DLST, Dihydrolipoyllysine-residue succinyltransferase component of 2-oxoglutarate dehydrogenase complex, mitochondrial, Equus caballus

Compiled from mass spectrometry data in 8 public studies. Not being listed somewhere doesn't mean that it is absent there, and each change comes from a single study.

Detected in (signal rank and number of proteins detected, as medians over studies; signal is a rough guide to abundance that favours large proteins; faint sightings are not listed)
- left ventricle | no. 74 of 3600 (2 studies, 53 to 94)
- right atrium | no. 82 of 3900 (2 studies, 59 to 100)
- right ventricle | no. 89 of 4600 (1 study)
- left atrium | no. 85 of 3100 (3 studies, 69 to 100)
- common digital extensor tendon | no. 320 of 3800 (1 study)
- superficial digital flexor tendon | no. 380 of 4600 (1 study)
- endometrium | no. 270 of 2000 (1 study)
- deep digital flexor tendon | no. 420 of 3900 (1 study)
- yolk sac fluid | no. 350 of 660 (1 study)
- myofibroblasts | no. 970 of 3200 (1 study)
- dental pulp | no. 520 of 880 (1 study)